# V-type proton ATPase subunit (PF3D7_1464700) in Plasmodium falciparum

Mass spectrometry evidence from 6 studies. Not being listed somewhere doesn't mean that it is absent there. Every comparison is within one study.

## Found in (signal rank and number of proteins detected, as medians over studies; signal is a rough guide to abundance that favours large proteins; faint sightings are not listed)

cultured cells (Plasmodium falciparum with Homo sapiens) — #190 of 2500 (1 study)
gametocytes — #320 of 4300 (1 study)
stage V gametocytes — #240 of 2300 (1 study)
cultured cells — #320 of 3800 (2 studies, 290 to 350)
asexual blood stage (Plasmodium falciparum with Homo sapiens) — #740 of 5900 (1 study)

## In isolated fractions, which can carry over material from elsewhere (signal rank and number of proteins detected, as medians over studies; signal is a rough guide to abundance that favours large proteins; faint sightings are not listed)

gametocytes, 25-35% sucrose fraction — #18 of 1600 (1 study)
gametocytes, 45-60% sucrose fraction — #77 of 1700 (1 study)
gametocytes, 35-45% sucrose fraction — #86 of 1700 (1 study)